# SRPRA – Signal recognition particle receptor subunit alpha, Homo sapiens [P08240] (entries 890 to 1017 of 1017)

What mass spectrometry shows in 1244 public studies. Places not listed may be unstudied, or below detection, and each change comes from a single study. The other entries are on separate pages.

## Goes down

- day 12 vs day 0 of neuronal differentiation [H9 human embryonic stem cells differentiating into induced neurons by NGN2 induction]: 1.3-fold (n=2)
- iPSC 201B7 vs parental dermal fibroblasts [human induced pluripotent stem cells 201B7 vs human dermal fibroblasts HDF1388 in culture]: 1.9-fold (n=3)
- day 14 of neuronal differentiation vs undifferentiated iPSCs [human KOLF2.1J iPSCs differentiated into neurons in culture]: 1.6-fold (n=5)
- day 28 of neuronal differentiation vs undifferentiated iPSCs [human KOLF2.1J iPSCs differentiated into neurons in culture]: 1.6-fold (n=5)
- apical-out suspension culture vs Matrigel culture, both in differentiation medium for 6 days [human jejunal enteroids derived from adult stem cells]: 1.9-fold (n=4)
- RNF19B activation vs non-targeting control, both after CTL019 CAR-T cells [human JeKo-1 mantle cell lymphoma cells with CRISPR activation]: 1.8-fold (n=3)
- severe alcohol-related hepatitis vs healthy liver [RIPA-soluble protein fraction of human liver tissue]: 1.7-fold (n=11)
- severe alcohol-related hepatitis vs healthy liver [RIPA-insoluble protein fraction of human liver tissue]: 2-fold (n=11)
- CL1-5 cell line vs CL1-0 cell line [membrane proteins from human lung adenocarcinoma cell lines]: 1.8-fold (n=3)
- NEDD4 siRNA knockdown vs control siRNA [human MDA-MB-231 breast cancer cells]: 1.5-fold (n=3)
- radioresistant vs parental (radiosensitive) [human MDA-MB-231 triple-negative breast cancer cells]: 1.5-fold (n=3)
- formalin-fixed paraffin-embedded vs fresh frozen preservation [WHO grade I meningioma tumour tissue from patients]: 1.9-fold (n=8)
- ALKAL2 with lorlatinib vs ALKAL2 alone, 24 h [human NB1 neuroblastoma cells]: 1.5-fold (n=2)
- acinar cell carcinoma vs normal [formalin-fixed paraffin-embedded pancreas tissue from people]: 4.3-fold (n=9)
- pancreatoblastoma vs normal [formalin-fixed paraffin-embedded pancreas tissue from people]: 9.8-fold (n=9)
- pancreatic ductal adenocarcinoma vs normal [formalin-fixed paraffin-embedded pancreas tissue from people]: 10-fold (n=9)
- pancreatoblastoma vs acinar cell carcinoma [formalin-fixed paraffin-embedded pancreas tissue from people]: 2.1-fold (n=10)
- 5 uM brequinar (7 days) vs DMSO [human PaTu-8902 pancreatic cancer cells]: 1.6-fold (n=3)
- STAU1 knockdown vs control [human RD embryonal rhabdomyosarcoma cells]: 1.6-fold (n=3)
- doxycycline-induced EWSR1-FLI1 knockdown vs untreated [human RD-ES Ewing sarcoma cells with doxycycline-inducible EWSR1-FLI1 shRNA]: 1.5-fold (n=3)
- day 18 vs day 0 of neuronal induction, 2D culture [human ReNcell neural stem cells differentiated into neurons]: 1.4-fold (n=2)
- miR-195-5p mimic vs negative control mimic [human RKO colorectal cancer cells]: 2.1-fold (n=3)
- miR-497-5p mimic vs negative control mimic [human RKO colorectal cancer cells]: 2.1-fold (n=3)
- differentiated vs undifferentiated, wild type [human SH-SY5Y neuroblastoma cells]: 1.7-fold (n=3)
- periprosthetic joint infection vs non-infectious arthroplasty failure [sonicate fluid from arthroplasty components removed at revision surgery from people]: 1.6-fold (n=24)
- MZ1-resistant vs parental [human SUM159 breast cancer cells]: 1.6-fold (n=4)
- miR-497-5p mimic vs negative control mimic [human SW480 colorectal cancer cells]: 1.7-fold (n=3)
- oxaliplatin vs untreated, both with OGT knockdown [human SW620 colorectal cancer cells]: 4.6-fold (n=3)

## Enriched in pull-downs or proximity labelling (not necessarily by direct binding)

- CAR-BirA BioID vs control construct [streptavidin pull-downs from human 16HBE bronchial epithelial cells]: 86-fold (n=4)
- calnexin-HA pull-down vs untagged-cell pull-down, mock-infected [anti-HA pull-downs of ER-enriched post-mitochondrial fractions from human A549 cells]: 9-fold (n=6)
- FLAG-PLIN5 pull-down vs FLAG-β-Gal pull-down [anti-FLAG pull-downs from human AC16 cardiomyocytes]: quantified only in PLIN5 wt IP (n=3)
- FLAG-PLIN5(Δ461-463) pull-down vs FLAG-β-Gal pull-down [anti-FLAG pull-downs from human AC16 cardiomyocytes]: quantified only in PLIN5 Δ461-463 IP (n=3)
- TurboID-KCNK3 pull-down vs YFP or empty-vector control [streptavidin pull-downs of biotinylated proteins from human cells expressing TurboID constructs]: 11-fold (n=4)
- TXNDC15-GFP pull-down vs control IP [GFP pull-downs from human cultured epithelial cells]: 14-fold (n=2)
- BirA-ADAR1 p110 vs BirA-GFP, both poly(I:C) treated [BioID proximity-labeling pull-downs from human Flp-In T-REx 293 cells]: quantified only in p110 poly(I:C) (n=3)
- V5-MOSPD2 pull-down vs untagged control pull-down [anti-V5 nanobody pull-downs from Toxoplasma gondii ME49-infected human foreskin fibroblasts]: quantified only in V5-MOSPD2 bait (n=2)
- anti-PDZD8 immunoprecipitation vs no-antibody control [immunoprecipitates from DSP-crosslinked human HCT116 cells]: 6.5-fold (n=3)
- anti-Protrudin immunoprecipitation vs no-antibody control [immunoprecipitates from DSP-crosslinked human HCT116 cells]: 14-fold (n=3)
- wild-type Sec61b pull-down vs control pull-down [Sec61b pull-downs from human HEK293 cells]: 4.9-fold (n=2)
- wild-type Sec61b pull-down with ER stress-inducing drug vs control pull-down [Sec61b pull-downs from human HEK293 cells]: 5.1-fold (n=2)
- Kir2.1 Δ314-315 mutant BioID vs transmembrane control BioID [BirA*-FLAG bait BioID streptavidin pull-downs from human Flp-In T-REx 293 cells]: 2.9-fold (n=3)
- G73,74A FUBI-eS30-StHA pull-down vs HASt-GFP pull-down [StrepTactin pull-downs from human HEK293 Flp-In T-REx cells]: quantified only in G73,74A mutant (n=3)
- G74V FUBI-eS30-StHA pull-down vs HASt-GFP pull-down [StrepTactin pull-downs from human HEK293 Flp-In T-REx cells]: quantified only in G74V mutant (n=3)
- RNPS1 C-terminal deletion-TurboID vs NLS-TurboID control [streptavidin pull-downs of biotinylated proteins from human HEK293 Flp-In T-REx cells expressing FLAG-TurboID constructs]: 5-fold (n=4)
- RNPS1 RRM-TurboID vs NLS-TurboID control [streptavidin pull-downs of biotinylated proteins from human HEK293 Flp-In T-REx cells expressing FLAG-TurboID constructs]: 2.2-fold (n=4)
- APEX2-CFTR WT pull-down vs non-transfected cells [streptavidin pull-downs of biotinylated proteins from human HEK293 cells]: 7-fold (n=3)
- TurboID-CFTR WT pull-down vs non-transfected cells [streptavidin pull-downs of biotinylated proteins from human HEK293 cells]: 41-fold (n=4)
- BioID2-RPA1 pull-down vs parental cells without bait, untreated [streptavidin pull-downs of biotinylated proteins from human HEK293 Flp-In T-REx cells]: quantified only in RPA1 untreated (n=3)
- BioID2-RPA3 pull-down vs parental cells without bait, untreated [streptavidin pull-downs of biotinylated proteins from human HEK293 Flp-In T-REx cells]: quantified only in RPA3 untreated (n=3)
- SLC6A8 wild-type pull-down vs GFP alone [Strep-Tactin pull-downs from human HEK293 Jump-In cells expressing Strep-HA tagged bait]: 13-fold (n=2)
- eGFP-FAN1 pull-down vs parental cells without GFP-FAN1 [GFP-Trap pull-downs from nuclear-enriched extracts of human HEK293 Flp-In T-REx cells]: 5.3-fold (n=4)
- ALFA-calnexin pull-down vs empty vector pull-down [anti-ALFA pull-downs from human HEK293T CNX knockout cells]: quantified only in ALFA-CNX (n=3)
- FAM134C homodimer pull-down vs Venus fragments alone [anti-GFP pull-downs from human HEK293T cells transiently expressing split-Venus fragments]: quantified only in FAM134C homodimer (n=3)
- FAM134B BiCAP pull-down vs control vector pull-down [anti-GFP BiCAP pull-downs from human HEK293T cells co-expressing V1 and V2 constructs]: 2.2-fold (n=3)
- FAM134B BiCAP pull-down vs control vector pull-down, both with Torin 1 [anti-GFP BiCAP pull-downs from human HEK293T cells co-expressing V1 and V2 constructs]: 3.1-fold (n=3)
- Af1521 beads vs empty beads, with wild-type PARP14 expressed [Af1521 macrodomain pull-downs from human HEK293T cells expressing YFP-PARP14 vs empty control-bead pull-downs from human HEK293T cells expressing YFP-PARP14]: 3.3-fold (n=5, technical repeats)
- Af1521 beads vs empty beads, with macrodomain 1 mutant PARP14 expressed [Af1521 macrodomain pull-downs from human HEK293T cells expressing YFP-PARP14 vs empty control-bead pull-downs from human HEK293T cells expressing YFP-PARP14]: 3.9-fold (n=5, technical repeats)
- AIFM1-HA pull-down vs mock [anti-HA pull-downs from human HEK293T AIFM1 knockout cells]: quantified only in AIFM1-HA (n=4)
- PLD3-FLAG pull-down vs untagged PLD3 control [anti-FLAG pull-downs from human HEK293T cells co-expressing PLD3 and FICD]: 13-fold (n=3)
- FICD-FLAG pull-down vs untagged FICD control [anti-FLAG pull-downs from human HEK293T cells co-expressing FICD and PLD3]: quantified only in FICD-FLAG bait (n=3)
- MCP-HSF1-BEL1 pull-down vs unfused MCP pull-down [anti-FLAG pull-downs from human HEK293T cells expressing dCas9 and a CXCR4-targeting gRNA]: quantified only in HSF1-BEL1 (n=4)
- MCP-BEL1-VP16x2 pull-down vs unfused MCP pull-down [anti-FLAG pull-downs from human HEK293T cells expressing dCas9 and a CXCR4-targeting gRNA]: quantified only in BEL1-VP16x2 (n=4)
- MCP-VP16x2-BEL1 pull-down vs unfused MCP pull-down [anti-FLAG pull-downs from human HEK293T cells expressing dCas9 and a CXCR4-targeting gRNA]: quantified only in VP16x2-BEL1 (n=4)
- MCP-VIRF2-ICP4-11-MLLx3 pull-down vs unfused MCP pull-down [anti-FLAG pull-downs from human HEK293T cells expressing dCas9 and a CXCR4-targeting gRNA]: quantified only in VIRF2-ICP4-MLLx3 (n=4)
- ER-tag anti-HA IP vs control-tag IP [human HEK293T cells expressing EMC3-mScarlet epitope-tag constructs]: 79-fold (n=3)
- IRE1α-TurboID vs V5-TurboID control, both with DMSO [streptavidin pull-downs of biotinylated proteins from human HMC-1.2 mast cell leukemia cells expressing IRE1α-TurboID vs streptavidin pull-downs of biotinylated proteins from human HMC-1.2 mast cell leukemia cells expressing V5-TurboID]: 8.6-fold (n=3)
- IRE1α-TurboID vs V5-TurboID control, both with tunicamycin [streptavidin pull-downs of biotinylated proteins from human HMC-1.2 mast cell leukemia cells expressing IRE1α-TurboID vs streptavidin pull-downs of biotinylated proteins from human HMC-1.2 mast cell leukemia cells expressing V5-TurboID]: 6.4-fold (n=3)
- IRE1β-TurboID vs V5-TurboID control, both with DMSO [streptavidin pull-downs of biotinylated proteins from human HMC-1.2 mast cell leukemia cells expressing IRE1β-TurboID vs streptavidin pull-downs of biotinylated proteins from human HMC-1.2 mast cell leukemia cells expressing V5-TurboID]: 7.5-fold (n=3)
- IRE1β-TurboID vs V5-TurboID control, both with tunicamycin [streptavidin pull-downs of biotinylated proteins from human HMC-1.2 mast cell leukemia cells expressing IRE1β-TurboID vs streptavidin pull-downs of biotinylated proteins from human HMC-1.2 mast cell leukemia cells expressing V5-TurboID]: 5.3-fold (n=3)
- APH1A-miniTurbo pull-down vs GFP-miniTurbo, both DMSO [streptavidin pull-downs of miniTurbo proximity labelling in human KBM7 cells]: 5-fold (n=3)
- IFNAR1-TurboID vs Lyn11-GFP-TurboID, no IFN-α2 [streptavidin pull-downs of biotinylated proteins from human MRC-5/hTERT lung fibroblasts expressing TurboID fusions]: 140-fold (n=2)
- IFNAR1-TurboID vs Lyn11-GFP-TurboID, both with IFN-α2 for 20 min [streptavidin pull-downs of biotinylated proteins from human MRC-5/hTERT lung fibroblasts expressing TurboID fusions]: quantified only in IFNAR1 20 min (n=3)
- IFNAR1-TurboID vs Lyn11-GFP-TurboID, both with IFN-α2 for 60 min [streptavidin pull-downs of biotinylated proteins from human MRC-5/hTERT lung fibroblasts expressing TurboID fusions]: 41-fold (n=3)
- IFNAR2-TurboID vs Lyn11-GFP-TurboID, no IFN-α2 [streptavidin pull-downs of biotinylated proteins from human MRC-5/hTERT lung fibroblasts expressing TurboID fusions]: 33-fold (n=3)
- IFNAR2-TurboID vs Lyn11-GFP-TurboID, both with IFN-α2 for 20 min [streptavidin pull-downs of biotinylated proteins from human MRC-5/hTERT lung fibroblasts expressing TurboID fusions]: quantified only in IFNAR2 20 min (n=3)
- TMEM9B-AS1 RNA pull-down vs negative control RNA pull-down [RNA pull-downs from differentiated primary human skeletal muscle myotubes]: 17-fold (n=3)
- HILPDA-TurboID pull-down vs NES-TurboID pull-down [streptavidin pull-downs from human RCC4 clear cell renal carcinoma cells expressing TurboID fusions]: 3.3-fold (n=2)
- poly(I:C) vs poly(C) [nucleic acid affinity pull-downs from lysates of human THP-1 cells]: 24-fold (n=4)
- Env BioID vs negative control [BioID proximity-labelled proteins from human T-REx HEK293 cells]: 3.7-fold (n=4)
- NS2A BioID vs negative control [BioID proximity-labelled proteins from human T-REx HEK293 cells]: 4.4-fold (n=3)
- NS2B BioID vs negative control [BioID proximity-labelled proteins from human T-REx HEK293 cells]: 3.4-fold (n=4)
- NS4A BioID vs negative control [BioID proximity-labelled proteins from human T-REx HEK293 cells]: 12-fold (n=4)
- NS4B BioID vs negative control [BioID proximity-labelled proteins from human T-REx HEK293 cells]: 7.8-fold (n=4)
- YFP-PML pull-down vs wild-type control pull-down, both treated with 1 uM arsenic for 2 h [anti-GFP nanobody pull-downs from nuclear extracts of human U2OS cells]: 2.5-fold (n=4)
- GFP-FAM134B pull-down vs GFP alone [anti-GFP pull-downs from human U2OS cells]: 2.4-fold (n=3)

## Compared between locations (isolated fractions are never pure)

- late vs early endosomes, infected without amphotericin B [Homo sapiens A549 cells]: 1.5-fold lower (n=3)
- membrane/organelle fraction vs cytosol, resting cells [Homo sapiens CD4+ T cells]: 4.8-fold higher (n=3)
- isolated cerebral vessels vs bulk cortical tissue [cortical brain tissue of healthy adult humans]: 4-fold higher (n=4)
- nucleus vs cytoplasm in mock-infected cells [Homo sapiens cultured cells]: 1.9-fold lower (n=4)
- embryonic stem cells vs foreskin fibroblasts [Homo sapiens]: 1.9-fold lower (n=3)
- epithelium overlying fibroblastic foci vs IPF alveoli [laser-capture microdissected formalin-fixed lung tissue from humans]: 3.6-fold higher (n=11)
- FOXJ1-positive vs FOXJ1-negative epithelium [laser-microdissected epithelial cells from human fallopian tube lesions and high-grade serous carcinoma]: 1.8-fold lower (n=25)
- fibroblasts vs embryonic stem cells [Homo sapiens]: 2.8-fold higher (n=3)
- fibroblasts vs iPSCs [Homo sapiens]: 2.5-fold higher (n=3)
- foreskin fibroblasts vs H9 embryonic stem cells [Homo sapiens]: 1.9-fold higher (n=3)
- foreskin fibroblasts vs HS980 embryonic stem cells [Homo sapiens]: 1.9-fold higher (n=3)
- nuclear vs cytoplasmic fraction, mock-infected [Homo sapiens foreskin fibroblasts]: 2-fold lower (n=3)
- plasma membrane vs crude membrane in HBMEC/ciB cells [Homo sapiens HBMEC/ciB cells]: 1.6-fold lower (n=3)
- plasma membrane vs crude membrane in hCMEC/D3 cells [Homo sapiens hCMEC/D3 cells]: 1.7-fold lower (n=3)
- HCT116 vs HCT15 cells, both with BSA vehicle [Homo sapiens]: 1.5-fold lower (n=6)
- nuclear fraction vs cytoplasmic fraction [Homo sapiens HEK293F cells]: 1.8-fold lower (n=4)
- microsomes vs cell lysate [human HEK293T cells expressing cleavable epitope-tagged REEP5]: 2.9-fold higher (n=3)
- microsomes vs cell lysate [human HEK293T cells expressing cleavable epitope-tagged SEC61b]: 2-fold higher (n=3)
- hepatic stellate cells vs hepatocytes [Homo sapiens]: 3.6-fold lower (n=3)
- HepG2 cells vs PH5CH hepatocytes [Homo sapiens]: 1.9-fold higher (n=3)
- HLE cells vs PH5CH hepatocytes [Homo sapiens]: 3.3-fold higher (n=3)
- HT-29 cells vs iPSCs [Homo sapiens]: 2.3-fold higher (n=3)
- HUVECs vs iPSCs [Homo sapiens]: 1.6-fold higher (n=3)
- KURAMOCHI vs OVSAHO cells [Homo sapiens]: 3.2-fold higher (n=6)
- KURAMOCHI vs CAOV3 cells [Homo sapiens]: 1.8-fold higher (n=6)
- liver sinusoidal endothelial cells vs hepatocytes [Homo sapiens]: 4-fold lower (n=3)
- low-density vs normal-density neutrophils, both from G-CSF-treated donors [Homo sapiens]: 3.7-fold higher (n=6)
- low-density vs normal-density neutrophils, both after surgery [Homo sapiens]: 4.2-fold higher (n=4)
- ductal organoids vs exocrine tissue [Homo sapiens]: 4.6-fold lower (n=2)
- islets vs exocrine tissue, non-pregnant [Homo sapiens]: 2.1-fold lower (n=6)
- RS4;11 B-ALL cells vs EBV B lymphoblastoid cells [Homo sapiens cell surface]: 2.9-fold lower (n=3)
- fibroblast-like synoviocytes vs mesenchymal stromal cells [Homo sapiens]: 1.7-fold lower (n=5)
- extracellular vesicles vs whole cell lysate [Homo sapiens trophectoderm stem cells]: 5.4-fold lower (n=6)

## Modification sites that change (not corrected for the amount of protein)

- K331 acetylation (P08240): KANSL2 knockout vs wild type [human JJN3 multiple myeloma cells]: 1.5-fold lower (n=4)
- S142 phosphorylation (P08240): vvDD-IL2 vaccinia virus infection vs mock [human PANC-1 pancreatic carcinoma cells]: 1.5-fold higher (n=4)
- S177 phosphorylation (P08240): 30 min anti-IgM stimulation vs unstimulated, both with DMSO solvent [human BL-2 Burkitt lymphoma cells]: 1.7-fold higher (n=2)
- S177 phosphorylation (P08240): Prostetin (250 nM, 1 h) vs DMSO, both stimulated with bFGF [human D425 medulloblastoma cells]: 1.5-fold lower (n=3)
- S177 phosphorylation (P08240): vvDD-IL2 vaccinia virus infection vs mock [human PANC-1 pancreatic carcinoma cells]: 1.8-fold higher (n=4)
- S296 and/or S297 and/or S298 phosphorylation (P08240): USP7 inhibitor (2 h) vs untreated [human retinal pigment epithelial cells]: 1.3-fold lower (n=3)
- S296 and/or S297 and/or S298 phosphorylation (P08240): USP7 inhibitor (4 h) vs untreated [human retinal pigment epithelial cells]: 1.4-fold lower (n=2)
- S296 and/or S297 and/or S298 phosphorylation (P08240): okadaic acid vs untreated [human retinal pigment epithelial cells]: 1.4-fold lower (n=3)
- S332 phosphorylation (P08240): 30 min anti-IgM stimulation vs unstimulated, both with DMSO solvent [human BL-2 Burkitt lymphoma cells]: 1.7-fold higher (n=2)
- S473 phosphorylation (P08240): USP7 inhibitor (4 h) vs untreated [human retinal pigment epithelial cells]: 2-fold higher (n=2)